**Arabidopsis thaliana UGT80A2, Sterol 3-beta-glucosyltransferase UGT80A2**

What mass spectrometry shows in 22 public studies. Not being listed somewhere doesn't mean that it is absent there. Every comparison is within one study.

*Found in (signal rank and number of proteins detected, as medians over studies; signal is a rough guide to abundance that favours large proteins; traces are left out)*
seedling — no. 1500 of 5400 (4 studies, 1300 to 1900)
dry seed — no. 1100 of 2800 (1 study)
whole plant — no. 2000 of 7500 (2 studies, 830 to 3100)
seed — no. 2700 of 7800 (1 study)
root — no. 2400 of 5700 (6 studies, 2000 to 4200)
shoot — no. 3100 of 6000 (3 studies, 2700 to 3800)

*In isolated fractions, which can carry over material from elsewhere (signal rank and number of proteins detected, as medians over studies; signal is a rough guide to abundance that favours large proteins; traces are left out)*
cultured cells, clathrin-coated vesicles — no. 210 of 3400 (1 study)
root, plasma membrane — no. 1200 of 4800 (1 study)
seed, polysomes — no. 1500 of 5300 (1 study)

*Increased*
nitrogen starvation vs control with nitrogen, in atg5 knockout, in Arabidopsis thaliana plants: 1.6x (n=4)
nitrogen starvation vs control with nitrogen, in atg7 knockout, in Arabidopsis thaliana plants: 1.7x (n=4)

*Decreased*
YFP-AFP2 overexpression vs dwa1 dwa2 double mutant, both in dwa1 dwa2 background, in dry seeds of Arabidopsis thaliana: 2.8x (n=3)

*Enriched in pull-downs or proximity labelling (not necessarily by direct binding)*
CASP1-TurboID vs cytosolic TurboID, in streptavidin pull-downs from roots of Arabidopsis thaliana seedlings fed biotin: 6.3x (n=3)
TurboID-YFP-LTI6b pull-down vs untagged rhm1-1 background, in streptavidin pull-downs from biotin-treated rhm1-1 mutant seedlings expressing TurboID-YFP-LTI6b vs streptavidin pull-downs from biotin-treated rhm1-1 mutant seedlings without TurboID construct: quantified only in LTI6b in rhm1-1 (n=3)
NRL5-miniTurbo pull-down vs promoter-only YFP-miniTurbo, both on control plates, in miniTurbo proximity-labelling pull-downs from Arabidopsis thaliana seedlings: 2.2x (n=6)

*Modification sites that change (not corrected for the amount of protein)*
S88 and/or S89 phosphorylation (Q9M8Z7): phosphate vs phosphate-starved, in Arabidopsis thaliana suspension cell cultures: 4.4x lower (n=4)
S88 and/or S89 phosphorylation (Q9M8Z7): phosphite vs phosphate-starved, in Arabidopsis thaliana suspension cell cultures: 3.8x lower (n=3)